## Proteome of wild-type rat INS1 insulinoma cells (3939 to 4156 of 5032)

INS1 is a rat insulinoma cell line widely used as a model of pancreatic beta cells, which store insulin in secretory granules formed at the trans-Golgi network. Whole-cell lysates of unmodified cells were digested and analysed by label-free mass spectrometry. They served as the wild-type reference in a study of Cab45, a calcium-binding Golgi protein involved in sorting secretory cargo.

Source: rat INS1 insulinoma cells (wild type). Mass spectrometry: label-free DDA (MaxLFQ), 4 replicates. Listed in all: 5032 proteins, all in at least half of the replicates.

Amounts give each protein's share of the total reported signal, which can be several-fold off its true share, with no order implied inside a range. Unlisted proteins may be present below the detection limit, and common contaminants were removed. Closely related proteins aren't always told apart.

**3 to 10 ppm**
- A0A0G2K0W2
- A0A0G2K7S2
- Abcb6
- Abhd15
- Abl2
- Aebp2
- Aen
- Agpat3
- Agpat5
- Ak4
- Akap10
- Ankle2
- Apod
- Apoo
- Arih2
- Atp8b1
- Bbx
- Bcar1
- Bckdhb
- Bmi1
- Bms1
- Bphl
- Bptf
- Brap
- Bsn
- C10h17orf75
- Camk1
- Casp7
- Casr
- Cc2d1a
- Ccdc9
- Ccnh
- Cdc123
- Cdipt
- Cenpt
- Cers1
- Cgnl1
- Cnot10
- Comp
- Coq3
- Cst3
- Cybc1
- Cyp4f1
- D3ZLG3
- Ddx10
- Ddx51
- Dnajc1
- Dph1
- Dtnb
- Dtx3l
- Dvl3
- Ehmt1
- Ehmt2
- Elavl2
- Elmo3
- Elp4
- Emc10
- Ern1
- Exd2
- Exosc2
- Ext2
- F6T1W7
- Fbxo7
- Fdx1
- Fermt2
- Fnta
- Frk
- Gabpb2
- Gbe1
- Ggps1
- Gng3
- Gnpnat1
- Golt1b
- Grpel2
- Gstk1
- Gstm5
- Gtf3c2
- Hcfc2
- Hdac3
- Hdhd5
- Hectd1
- Hectd4
- Hpse
- Hus1
- Ifi35
- Ift22
- Ino80
- Irf6
- Jmjd1c
- Kbtbd2
- Kcnh6/Kcnh2
- Kdm3a
- Kdm4a
- Kif20a
- Lactb
- Lancl2
- Ldlr
- Lpcat1
- Lrrc41
- Lrrc58
- Manba
- Mapk15
- Mbd1
- Mettl3
- Mif4gd
- Mlkl
- Mon2
- Mrpl20
- Mrpl35
- Mrpl49
- Mrpl53
- Mrps6
- Mthfs
- Mtmr9
- Mylk
- Naa40
- Nacc1
- Nbas
- Ncaph2
- Ncoa2
- Ndufaf2
- Nectin2
- Nek7
- Nfatc2ip
- Nfkb2
- Nfyc
- Nhsl3
- Nip7
- Nol12
- Nsd1
- Nudt3
- Orc2
- Parp10
- Pars2
- Patl1
- Pcid2
- Pcif1
- Pdp1
- Pfdn1
- Phf10
- Phldb1
- Pi4ka
- Pmvk
- Polr2f
- Ppp1r11
- Prkaa2
- Prkci
- Prmt9
- Psmg4
- Ptpn12
- Rab27a
- Rab4b
- Rbx1
- Rcl1
- Rcor3
- Reep3
- Rhpn2
- Rif1
- Riok1
- Ripk1
- Rnf187
- Rpia
- Rpp40
- Rps6kc1
- Rpusd2
- RragB/Rraga
- Rragc
- Rrp8
- Rsrc2
- Rufy1
- Rufy3
- Scaper
- Selenof
- Sema4b
- Serf1
- Sin3b
- Slc25a46
- Slu7
- Sorbs1
- Steep1
- Stk10
- Strip1
- Stx18
- Stx3
- Sugp1
- Synrg
- Taf3
- Tbc1d22b
- Tefm
- Tep1
- Thoc7
- Timmdc1
- Tmem165
- Tmem201
- Tmem30a
- Trim5
- Trmt5
- Tsen15
- Tspan6
- Ttyh2
- Txnip
- Ube2a
- Ube2j1
- Uimc1
- Utp6
- Vbp1
- Vps18
- Vps25
- Vps50
- Vsig10
- Wdr54
- Wipi2
- Yju2
- Zbtb7b
- Zfp37
- Zfp385a
- Zfp62
- Znf384